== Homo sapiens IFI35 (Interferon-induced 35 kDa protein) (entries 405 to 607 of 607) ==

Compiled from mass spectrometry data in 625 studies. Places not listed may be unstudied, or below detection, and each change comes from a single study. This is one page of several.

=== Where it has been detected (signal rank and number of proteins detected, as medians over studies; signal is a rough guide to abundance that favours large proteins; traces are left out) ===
• LS174T cells; #4000 of 6000 (1 study)
• N/TERT-1 keratinocytes; #4300 of 6900 (1 study)
• fibroblasts (Homo sapiens with human cytomegalovirus); #4200 of 6600 (1 study)
• TT cells; #4700 of 8100 (1 study)
• kidney cortex; #4100 of 6200 (1 study)
• A549-ACE2 cells; #3900 of 5700 (1 study)
• colon cancer cells; #4100 of 6100 (1 study)
• MelJuSo cells; #4300 of 6700 (1 study)
• Huh7 cells; #4800 of 8200 (3 studies, 3600 to 6500)
• LM2 cells; #4600 of 7400 (1 study)
• lentoid bodies; #5000 of 8700 (1 study)
• embryonic stem cells; #4500 of 7200 (1 study)
• BLM cells; #4700 of 7700 (1 study)
• LNCaP cells; #4300 of 6300 (1 study)
• ARPE-19 cells; #4900 of 8300 (1 study)
• RKO cells; #4700 of 7300 (3 studies, 3700 to 4900)
• HFFF-TERT fibroblasts (Homo sapiens with human cytomegalovirus); #4700 of 7300 (1 study)
• brain endothelial cells; #5100 of 8500 (1 study)
• SK-MEL-147 cells; #5000 of 8000 (1 study)
• pancreatic islets; #4700 of 6900 (1 study)
• HFFF-TERT fibroblasts (Homo sapiens with Human betaherpesvirus 5); #4900 of 7800 (1 study)
• SaOS-2 cells; #4700 of 7000 (1 study)
• blood outgrowth endothelial cells; #5300 of 8300 (1 study)
• SW620 cells; #5200 of 7900 (1 study)
• LPS141 cells; #5500 of 8200 (1 study)
• COR-L24 cells; #5600 of 8500 (1 study)
• HEK293 cells; #6800 of 11000 (1 study)
• foreskin fibroblasts; #6300 of 9000 (1 study)

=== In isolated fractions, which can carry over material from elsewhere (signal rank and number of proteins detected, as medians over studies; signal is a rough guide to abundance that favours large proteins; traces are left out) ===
• pancreatic cancer cell lines, nucleus; #480 of 2800 (1 study)
• neutrophils, cytosol; #450 of 1500 (1 study)
• pancreatic cancer cell lines, cell surface; #780 of 3600 (1 study)
• fibroblasts, organelles (Homo sapiens with Murine respirovirus); #1600 of 6700 (1 study)
• engineered vascular tissue, ECM-enriched extract (guanidine); #1900 of 7800 (1 study)
• engineered vascular tissue, soluble extract; #2200 of 8100 (1 study)

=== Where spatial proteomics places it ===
• cytosol; HEK293 cells, SGBS preadipocytes, THP-1 cells, A549 cells

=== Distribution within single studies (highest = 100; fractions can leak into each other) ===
• kidney cancer cell lines 100, upper aerodigestive tract cancer cell lines 91, pancreas cancer cell lines 68, autonomic ganglia cancer cell lines 67, down to prostate cancer cell lines 9
• HBMEC/ciB cells crude membranes 100, HBMEC/ciB cells plasma membrane 32, hCMEC/D3 cells plasma membrane 24, hCMEC/D3 cells crude membranes 23
• HCC1937 cells 100, HCC70 cells 82, BT-549 cells 64, HCC1569 cells 48, down to SK-BR-3 cells 24
• HCC38 cells 100, MDA-MB-157 cells 98, SUM149PT cells 94, BT-20 cells 89, down to CAL-51 cells 28
• HCC1937 cells 100, BT-549 cells 44, MDA-MB-468 cells 39, MDA-MB-231 cells 37, down to SUM185PE cells 16
• MM1 cells 100, SD-1 cells 99, THP-1 cells 72, OCI-AML3 cells 68, down to U-937 cells 5
• RPMI-7951 cells 100, A375 cells 82, SK-MEL-3 cells 74, SH-4 cells 65, down to G-361 cells 23
• COG-LL-356h cells 100, CCRF-SB cells 97, TALL-104 cells 97, COG-LL-394h cells 80, down to A3 cells 20
• SU.86.86 cells 100, KYSE-270 cells 48, TT cells 28, COR-L24 cells 25
• HUVEC 100, iPSC-derived endothelial cells 11, induced pluripotent stem cells 3
• SK-N-AS cells 100, CAL-33 cells 66, Jurkat cells 52, HEK293T cells 8
• RPE1 cells 100, HCT116 cells 23, HEK293T cells 8, U2OS cells 6
• SNU-387 cells 100, HLF cells 98, HLE cells 95, HuH-1 cells 56, down to HepG2 cells 4
• A431 cells 100, SK-MEL-2 cells 31, K562 cells 25, NCI-H2030 cells 25, down to LPS141 cells 7
• Panc 10.05 cells 100, AsPC-1 cells 62, SW1990 cells 54, PANC-1 cells 46, down to HPAC cells 1
• SNU-387 cells 100, HLF cells 99, HLE cells 96, HuH-1 cells 57, down to HepG2 cells 4
• GIN28 cells membranes 100, GIN8 cells membranes 11
• JHOC-5 cells 100, A2780 cells 68, CaOV3 cells 58, SK-OV-3 cells 41, down to IGROV1 cells 13
• NOMO-1 cells 100, K562 cells 60, MOLM-16 cells 41

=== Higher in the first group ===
• human A431 epidermoid carcinoma cells | gefitinib (48 h) vs untreated, both with control siRNA | 1.3x (n=3)
• human A549 cells | PR8 wild-type influenza A virus infection vs mock | 1.6x (n=6)
• human A549 cells with doxycycline-induced expression of a V5-tagged protein | interferon alpha (500 U/mL, 16 h) vs untreated, in eGFP-expressing cells | 7.2x (n=3)
• human A549 lung epithelial cells carrying an ISG15-promoter Renilla reporter (AIR cells) | wild-type IFN-beta 1x vs mock | 1.5x (n=3)
• human A549 lung epithelial cells carrying an ISG15-promoter Renilla reporter (AIR cells) | wild-type IFN-beta 10x vs mock | 3.3x (n=3)
• human A549 lung epithelial cells carrying an ISG15-promoter Renilla reporter (AIR cells) | IFN-beta deltaS13 1x vs mock | 2.7x (n=3)
• human A549 lung epithelial cells carrying an ISG15-promoter Renilla reporter (AIR cells) | IFN-beta deltaS13 10x vs mock | 3.9x (n=3)
• human A549 lung epithelial cells carrying an ISG15-promoter Renilla reporter (AIR cells) | IFN-beta deltaS13 vs wild-type IFN-beta, both at 1x dose | 1.6x (n=3)
• human stem cell-derived lung alveolar type II epithelial cells | nsp15 H235A EndoU mutant vs wild-type SARS-CoV-2 (72 h) | 2.4x (n=3)
• human stem cell-derived lung alveolar type II epithelial cells | nsp15 K290A EndoU mutant vs wild-type SARS-CoV-2 (72 h) | 3.4x (n=3)
• cultured human aortic endothelial cells | interferon gamma vs untreated | 5.7x (n=2)
• primary human brain astrocytes cultured from healthy cortical tissue | SARS-CoV-2 infection vs mock | 1.3x (n=3)
• primary B cells isolated from human peripheral blood and cultured | EBV infection (4 days) vs uninfected | 1.9x (n=3)
• primary B cells isolated from human peripheral blood and cultured | EBV infection (7 days) vs uninfected | 1.7x (n=3)
• primary B cells isolated from human peripheral blood and cultured | EBV infection (14 days) vs uninfected | 1.5x (n=3)
• primary B cells isolated from human peripheral blood and cultured | EBV infection (28 days) vs uninfected | 1.5x (n=3)
• human blood outgrowth endothelial cells grown in culture | interferon gamma vs untreated | 6.1x (n=3)
• brain tissue from human donors | c9+FTLD-TDP vs healthy control | 2.4x (n=10)
• cultured human brain endothelial cells | interferon gamma vs untreated | 7.5x (n=3)
• surgically resected breast tissue from patients with triple-negative breast cancer | triple-negative breast tumor vs matched adjacent non-tumor tissue | 1.7x (n=9)
• human BT-12 atypical teratoid/rhabdoid tumor cells | KIF3A knockdown vs control siRNA | 2.8x (n=4)
• human BT-549 breast cancer cells vs human MCF-10A breast epithelial cells | BT-549 triple-negative breast cancer cells vs non-tumorigenic MCF-10A cells | 12x (n=9)
• human Caco-2 cells | TNFa-mix vs untreated | 2.7x (n=6)
• human Caco-2 cells | SARS-CoV-2 infection (24 h) vs mock | 1.4x (n=3)
• human Calu-3 cells | SARS-CoV-2 infection (24 h) vs mock | 1.8x (n=3)
• human Calu-3 lung adenocarcinoma cells | ancestral SARS-CoV-2 (3 days) vs UV-inactivated ancestral virus | 2.3x (n=3)
• human Calu-3 lung adenocarcinoma cells | ancestral SARS-CoV-2 (3 days) vs not infected | 2.3x (n=3)
• human Calu-3 lung adenocarcinoma cells | alpha variant SARS-CoV-2 (3 days) vs not infected | 2.2x (n=3)
• human Calu-3 lung adenocarcinoma cells | ancestral SARS-CoV-2 (7 days) vs UV-inactivated ancestral virus | 1.6x (n=3); this study has 2 more such comparisons
• primary human CD4 T cells | 100 U interferon-beta vs vehicle at time point 7 | 1.7x (n=4)
• primary human CD4 T cells | 1000 U interferon-beta vs vehicle at time point 7 | 1.8x (n=4)
• primary chronic lymphocytic leukemia B cells from peripheral blood of patients, cultured ex vivo | 96 h after BCR stimulation vs before stimulation | 2x (n=6)
• colorectal cancer patient-derived organoid cells expanded in culture | interferon gamma (600 ng/ml, 48 h) vs DMSO vehicle control | 7.4x (n=3)
• cultured human cells | FBL knockdown vs scrambled control, 96 h | 1.3x (n=3)
• embryoid bodies differentiated from human H9 embryonic stem cells vs human H9 embryonic stem cells | embryoid body differentiation vs undifferentiated stem cells | 1.4x (n=3)
• embryoid bodies differentiated from human HS980 embryonic stem cells vs human HS980 embryonic stem cells | embryoid body differentiation vs undifferentiated stem cells | 1.5x (n=3)
• pan-cytokeratin-positive keratinocytes laser-microdissected from FFPE skin biopsies of people | DRESS vs healthy skin | 2.5x (n=5)
• pan-cytokeratin-positive keratinocytes laser-microdissected from FFPE skin biopsies of people | toxic epidermal necrolysis vs healthy skin | 3.2x (n=5)
• subcellular fractions of human fibroblast cells | Sendai virus infection vs uninfected | 1.6x (n=3)
• human fibroblast cells | Sendai virus (8 h) vs uninfected | 1.4x (n=2)
• human gingival fibroblasts cultured in vitro | HSV-1 infection 72 h vs 0 h | 1.5x (n=3)
• human GSC456 glioblastoma stem cells | YRDC knockdown vs control knockdown, both in high threonine medium | 1.5x (n=4)
• human HaCaT keratinocyte cell pellets | IL-1β vs vehicle control | 2.3x (n=5)
• human HAP1 cells | USP18 knockout vs wild type, both treated with IFN | 17x (n=3)
• human HAP1 cells | IFNα2a vs untreated, in USP18 knockout | quantified only in KO + IFN (n=3)
• human HCC827 lung adenocarcinoma cells | gefitinib-resistant HCC827/GR vs parental HCC827 | 1.6x (n=3)
• human HCT116 cells with auxin-inducible degron-tagged UPF1 | auxin-induced UPF1 depletion (24 h) vs DMSO | 1.7x (n=4)
• human HEK293 cells | ATP5F1B knockout vs wild type | quantified only in ATP5F1B KO (n=3)
• human HFF-1 foreskin fibroblasts | HCMV infection (48 h) vs mock, in wild-type cells | 3.9x (n=4)
• human HFF-1 foreskin fibroblasts | HCMV infection (48 h) vs mock, in ZAP knockout cells | 4.3x (n=4)
• human HFF-1 foreskin fibroblasts | HCMV infection (72 h) vs mock, in ZAP knockout cells | 2.7x (n=4)
• human HL-60 acute myeloid leukemia cells | venetoclax-azacitidine resistant subline vs parental | 1.5x (n=4)
• secreted proteins in serum-free conditioned medium of human HS-5 bone marrow stromal cells | LYN knockout vs wild type | quantified only in LYN KO (n=3)
• human HT-1080 fibrosarcoma cells | miR-940 overexpression vs control pre-miR transfection | 1.7x (n=4)
• human HT29 colorectal cancer cells | PHD2 and GSTP1 double knockout vs control | 1.5x (n=3)
• human Huh7 cells | 10 µM DUBTAC A1 (48 h) vs DMSO | 1.7x (n=3)
• cultured human umbilical vein endothelial cells | interferon gamma vs untreated | 5.5x (n=3)
• human imBMEP-A immortalized bone marrow erythroid progenitor cells | day 7 vs day 0 of differentiation | 3.1x (n=8)
• proliferative early-passage human IMR90 lung fibroblasts | serum starvation (0.01% FBS, 1 day) vs complete medium | 2.7x (n=3)
• laser-microdissected inner epidermis (excluding stratum corneum) of human skin biopsies | lesional vs non-lesional skin of psoriasis patients | 1.8x (n=8)
• human iPSC-derived endothelial cells vs human induced pluripotent stem cells | iPSC-derived endothelial cells (day 21) vs undifferentiated iPSCs | 3.4x (n=3)
• human induced pluripotent stem cells differentiated into keratinocytes in culture | day 17 of differentiation vs day 0 | 7.2x (n=5)
• human induced pluripotent stem cells differentiated into keratinocytes in culture | passage 0 vs day 17 of differentiation | 3.1x (n=5)
• macrophages differentiated from human induced pluripotent stem cells | IFNγ plus LPS (48 h) vs untreated | 2.2x (n=3)
• macrophages differentiated from human induced pluripotent stem cells | IFNγ plus LPS vs IL-4 (48 h) | 2.3x (n=3)
• human JeKo-1 mantle cell lymphoma cells with CRISPR activation | CTL019 CAR-T cells (3 days) vs no CAR-T cells, non-targeting control | 2.2x (n=3)
• human K029A melanoma cells | chronic BRAF-inhibitor resistant vs parental, both DMSO-treated | 2.3x (n=3)
• human imatinib-resistant ImR K562 cells transduced with shRNA | LIN28A shRNA knockdown vs scrambled shRNA | 1.8x (n=3)
• immortalized human KM155C25 skeletal muscle satellite cells | differentiation day 4 (96 h) vs proliferating myoblasts (day -1) | 1.4x (n=3)
• cultured human liver endothelial cells | interferon gamma vs untreated | 4.2x (n=3)
• cultured human lung endothelial cells | interferon gamma vs untreated | 6.2x (n=3)
• monocyte-derived myeloid cells from healthy human blood donors vs monocytes from healthy human blood donors | M1 macrophages vs monocytes | 2.4x (n=3)
• human MD55A3 melanoma cells | IFNγ (250 U/ml, 48 h) vs untreated | 9.4x (n=2)
• human MDA-MB-231 breast cancer cells vs human MCF-10A breast epithelial cells | MDA-MB-231 triple-negative breast cancer cells vs non-tumorigenic MCF-10A cells | 15x (n=9)
• human melanoma cells (total cell lysate) | cytokine treatment vs untreated | 4x (n=3)
• in vitro polarized macrophages derived from blood monocytes of healthy donors | M1 polarization (LPS + IFN-gamma) vs M2 polarization (IL-4 + IL-13) | 1.8x (n=3)
• human NCI-H1944 lung adenocarcinoma cells | IFN-γ (24 h) vs no IFN-γ, both with negative control siRNA | 1.3x (n=3)
• human NCI-H1944 lung adenocarcinoma cells | IFN-γ (48 h) vs no IFN-γ, both with negative control siRNA | 1.6x (n=3)
• human NCI-H1944 lung adenocarcinoma cells | IFN-γ (24 h) vs no IFN-γ, both with PTP4A1 siRNA | 1.5x (n=3)
• human NCI-H1944 lung adenocarcinoma cells | IFN-γ (48 h) vs no IFN-γ, both with PTP4A1 siRNA | 1.8x (n=3)
• human OCI-Ly8 diffuse large B cell lymphoma cells | DOT1L inhibitor plus EZH2 inhibitor vs DMSO | 1.6x (n=4)
• human PANC-1 pancreatic cancer cells | RMC-7977 (168 h) vs DMSO | 1.7x (n=3)
• human PaTu-8902 pancreatic cancer cells | 500 nM brequinar (7 days) vs DMSO | 2.7x (n=3)
• human PaTu-8902 pancreatic cancer cells | 5 uM brequinar (7 days) vs DMSO | 1.8x (n=3)
• human PC-3 prostate cancer cells | long-term zinc treatment vs untreated | 1.8x (n=3)
• laser-microdissected cells from formalin-fixed prostate tissue of a patient with signet ring cell carcinoma | signet ring carcinoma cells vs non-cancerous epithelial cells | 1.9x (n=3)
• human RPE1 cells arrested in G1 with palbociclib | palbociclib alone (enlarged) vs palbociclib plus Torin1 for 6 days | 1.4x (n=3)
• human SEM B-cell acute lymphoblastic leukemia cells carrying an auxin-inducible degron on CTCF | CTCF degradation by IAA (24 h) vs untreated | 1.4x (n=3)
• human SEM B-cell acute lymphoblastic leukemia cells carrying an auxin-inducible degron on CTCF | CTCF degradation by IAA (48 h) vs untreated | 1.6x (n=3)
• in vitro differentiated human SGBS adipocytes | 10 µM TBBPA vs DMSO (8 days) | 2.1x (n=4)
• in vitro differentiated human SGBS adipocytes | 10 µM TCBPA vs DMSO (8 days) | 2x (n=4)
• human SH-SY5Y neuroblastoma cells | differentiation for 10 days vs undifferentiated, wild type | 3.2x (n=3)
• full-thickness skin biopsies from leg wounds of healthy older adults | 7 days after wounding vs 1 day after wounding | 1.4x (n=14)
• human SKOV3-IP1 ovarian cancer cells | 500 nM decitabine vs untreated | 1.6x (n=3)
• human SNU-C5 colorectal cancer cells | IFNγ priming vs no priming, both infected with EPEC-0 for 2 h | 5.3x (n=2)
• human SNU-C5 colorectal cancer cells | IFNγ priming vs no priming, both infected with EPEC-1 for 2 h | 5.4x (n=2)
• sonicate fluid from arthroplasty components removed at revision surgery from people | periprosthetic joint infection vs non-infectious arthroplasty failure | 2.2x (n=24)
• human THP-1 monocytic cells | interferon alpha (10 ng/mL, 16 h) vs untreated | 1.7x (n=3)
• human THP-1 monocytic cells | 40 nM bis-HTE-dd-cGAMP for 18 h vs untreated | 2.7x (n=4)
• PMA-differentiated human THP-1 macrophages | heat-inactivated MVA (12 h) vs mock-infected (12 h) | 1.6x (n=2)
• PMA-differentiated human THP-1 macrophages | LPS + IFNγ (48 h) vs PBS control | 3.6x (n=4)
• PMA-differentiated human THP-1 macrophages | M1-like polarization (IFN-gamma + LPS) vs M0 macrophages | 1.9x (n=3)
• human TOV-112D ovarian cancer cells treated with transfection reagent | tRNALeu(TAA) transfection vs no tRNA, both with 100 nM camptothecin | 13x (n=3)
• trophoblast organoids derived from human trophoblast stem cells | BAP1 overexpression vs control | quantified only in Organoid BAP1-OE (n=3)
• human U1 promonocytic cells latently infected with HIV-1 | DON vs untreated | 1.4x (n=3)
• human U1 promonocytic cells latently infected with HIV-1 | DON plus prostratin vs untreated | 1.4x (n=3)
• human U251 glioblastoma cells under continuous temozolomide treatment | temozolomide for 6 days vs untreated | 1.7x (n=5)
• human U937 promonocytic cells | prostratin vs untreated | 1.3x (n=3)
• human U937 promonocytic cells | DON vs untreated | 1.7x (n=3)
• human U937 promonocytic cells | DON plus prostratin vs untreated | 1.8x (n=3)

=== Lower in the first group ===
• human A1847 ovarian cancer cells | thalidomide-degrader-resistant vs parental | 1.7x (n=4)
• human A375 melanoma cells | CR-1-31-B (10 nM, 36 h) vs DMSO | 1.6x (n=4)
• human A549 lung adenocarcinoma cells pre-treated with interferon alpha | RTCB knockout vs non-targeting control, both pre-treated with interferon alpha | 1.7x (n=4)
• human bone marrow-derived mesenchymal stromal cells expanded in culture | adipogenic differentiation (14 days) vs undifferentiated | 3.9x (n=5)
• adipocytes differentiated in culture from stromal vascular fraction cells of human subcutaneous adipose tissue | rosiglitazone vs solvent control | 1.9x (n=7)
• patient-derived GNS166 glioma stem cells cultured as adherent neural stem cell cultures | 5 µM FRB44 vs untreated | 1.8x (n=4)
• patient-derived GNS166 glioma stem cells cultured as adherent neural stem cell cultures | 5 µM FRB56 vs untreated | 1.6x (n=4)
• human Hep3B hepatoma cells with endogenous PNPLA3 (HiBiT-tagged) | PNPLA3-I148M vs wild-type PNPLA3 | 1.5x (n=8)
• human Hep3B hepatoma cells with endogenous PNPLA3 (HiBiT-tagged) | PNPLA3-I148M vs wild-type PNPLA3, both treated with oleic acid for 16 h | 1.6x (n=8)
• human induced pluripotent stem cells 201B7 vs human dermal fibroblasts HDF1388 in culture | iPSC 201B7 vs parental dermal fibroblasts | 13x (n=3)
• human K562 chronic myeloid leukemia cells and their imatinib-resistant derivative ImR | imatinib-resistant ImR vs parental K562, both drug-free | 2.5x (n=4)
• human macrophages cultured on type I collagen | M2a vs M1 polarization, both in 3D collagen gel | 5.2x (n=2)
• human MCF7 breast cancer cells | long-term estrogen-deprived (LTED) vs parental, both serum-starved and unstimulated | quantified only in parental 0 min (n=3)
• human MCF7 breast cancer cells | long-term estrogen-deprived (LTED) cells in their own estrogen-free medium vs parental cells in normal medium | quantified only in parental (n=3)
• human MCF7 breast cancer cells | long-term estrogen deprivation vs parental regular medium | 21x (n=3)
• human RWPE-1 benign prostate epithelial cells | KSFM vs MEM culture medium in RWPE-1 cells | 1.7x (n=3)
• in vitro differentiated human SGBS adipocytes | rosiglitazone vs DMSO (8 days) | 2x (n=3)
• in vitro differentiated human SGBS adipocytes | 10 µM TBBPS vs DMSO (8 days) | 1.6x (n=4)
• human T-5H-FC#1 myxoid liposarcoma model cells transduced with lentiviral shRNA, grown as adherent monolayer cultures | GPX1 shRNA knockdown vs non-targeting control shRNA | 3.1x (n=3)
• undifferentiated human THP-1 monocytic cells | 20 nm ammonium gold nanoparticles (15 µg/mL, 24 h) vs untreated | 1.6x (n=3)
• PMA-differentiated human THP-1 macrophages stimulated with LPS and IFNγ for 3 h | 2-bromopalmitate vs DMSO vehicle | 1.6x (n=3)
• tissue-engineered human veins | reconditioning with whole blood vs decellularized | 1.4x (n=15)

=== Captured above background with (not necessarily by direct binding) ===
• streptavidin pull-downs of cell-surface proximity-labelled human MEL562 melanoma cells | TLR7 probe vs IgG control | 6.3x (n=3)
• streptavidin pull-downs from human cells with doxycycline-induced NRAS Q61R expression after 14 days of senescence induction | 673A-Ald probe pull-down vs DMSO no-probe control | quantified only in 673A-Ald probe (n=4)
• streptavidin pull-downs from human cells with doxycycline-induced NRAS Q61R expression after 14 days of senescence induction | 673A-MA probe pull-down vs DMSO no-probe control | quantified only in 673A-MA probe (n=4)

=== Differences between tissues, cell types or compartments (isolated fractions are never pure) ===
• Homo sapiens A549 cells | late vs early endosomes, infected without amphotericin B | 1.9x higher (n=3)
• Homo sapiens | primary adipocytes vs stromal vascular fraction | 1.7x lower (n=7)
• Homo sapiens CD4+ T cells | membrane/organelle fraction vs cytosol, resting cells | 1.7x lower (n=3)
• Homo sapiens HBMEC/ciB cells | plasma membrane vs crude membrane in HBMEC/ciB cells | 3.3x lower (n=3)
• Homo sapiens | immortalized HCMEC/D3 cells vs primary HBMVEC | 2x higher (n=3)
• Homo sapiens | HepG2 cells vs PH5CH hepatocytes | 7.6x lower (n=3)
• Homo sapiens | HLE cells vs PH5CH hepatocytes | 2.7x higher (n=3)
• Homo sapiens | HUVECs vs iPSCs | 30x higher (n=3)
• Homo sapiens | KURAMOCHI vs CAOV3 cells | 2.5x lower (n=6)
• Homo sapiens | low-density vs normal-density neutrophils, both from G-CSF-treated donors | 1.9x lower (n=6)
• Homo sapiens | low-density vs normal-density neutrophils, both after surgery | 3.4x lower (n=4)
• Homo sapiens | SCC-25 cells vs HSC-6 cells | 8.1x higher (n=3)

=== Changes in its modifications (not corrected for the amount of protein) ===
• S2 phosphorylation (P80217): human cardiac myocytes (HCM) in culture | 10% serum (10 min) vs untreated | 2.3x higher (n=4)
• S2 phosphorylation (P80217): human PANC-1 pancreatic carcinoma cells | vvDD-IL2 vaccinia virus infection vs mock | 2.5x higher (n=4)